# zgc:123103 (Zgc:123103), Danio rerio

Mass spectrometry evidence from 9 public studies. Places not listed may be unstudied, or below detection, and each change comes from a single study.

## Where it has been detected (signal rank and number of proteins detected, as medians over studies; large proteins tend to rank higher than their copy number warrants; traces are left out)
sperm  #230 of 4700 (1 study)
atrium  #270 of 5300 (1 study)
ventricle  #430 of 5000 (1 study)
eye  #430 of 2700 (1 study)
larva  #770 of 6000 (1 study)
heart atrium  #300 of 830 (1 study)
medulla oblongata  #280 of 580 (1 study)
embryo  #1500 of 7700 (1 study)
larval trunk  #2000 of 5700 (1 study)

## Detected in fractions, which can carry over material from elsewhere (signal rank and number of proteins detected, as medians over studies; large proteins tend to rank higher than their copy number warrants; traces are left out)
skeletal muscle, mitochondria  #300 of 1100 (1 study)

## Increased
whole eyes of adult zebrafish | bbs1 knockout vs wild type | 1.5× (n=4)